# Xenopus laevis phf10, PHD finger protein 10

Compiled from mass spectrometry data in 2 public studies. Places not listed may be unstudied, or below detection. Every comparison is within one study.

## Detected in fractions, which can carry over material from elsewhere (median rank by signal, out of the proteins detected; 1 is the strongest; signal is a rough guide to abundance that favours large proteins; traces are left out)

egg extract, chromatin | rank 170 of 1100 (2 studies, 96 to 250)

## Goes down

UV-C irradiated DNA vs untreated DNA, in sperm chromatin re-isolated from Xenopus laevis egg extract: 2.1x (n=4)

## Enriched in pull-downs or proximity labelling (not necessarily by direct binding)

SCAI-N antibody pull-down vs control IgG, in antibody pull-downs from Xenopus laevis egg extract: 13x (n=4)